# Zfp184 (Zinc finger protein 184) in Mus musculus [Q7TSH9]

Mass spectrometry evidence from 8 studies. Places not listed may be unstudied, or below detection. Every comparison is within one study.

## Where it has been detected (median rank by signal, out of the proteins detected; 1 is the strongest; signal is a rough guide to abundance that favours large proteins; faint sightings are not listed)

- T cells | no. 2500 of 4000 (1 study)
- fibroblasts | no. 4700 of 7900 (1 study)

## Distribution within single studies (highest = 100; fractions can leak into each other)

- fractions of neural stem cells: cytosol 100, nucleus 49, whole 36

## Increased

- bone marrow-derived macrophages differentiated in vitro with M-CSF from C57BL/6J mice; LPS plus dexamethasone vs LPS alone (24 h): 1.5x (n=4)
- mouse embryonic fibroblasts and early iPSC colonies during reprogramming with Yamanaka factors; CYLD-deficient vs wild-type, day 4 of reprogramming: quantified only in KO day 4 (n=3)

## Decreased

- CD19+ B cells sorted from lymph nodes of adult C57BL/6 mice; LPS and IL-4 (24 h) vs naive: 2.6x (n=3)
- bone marrow-derived macrophages differentiated in vitro with M-CSF from C57BL/6J mice; LPS (10 ng/ml, 24 h) vs untreated: 2x (n=4)
- testes of adult mice; Mov10l1 conditional knockout vs littermate control: quantified only in Control (n=5)

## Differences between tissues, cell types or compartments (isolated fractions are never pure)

- Mus musculus; cTECs vs mTECs: 1.4x lower (n=3)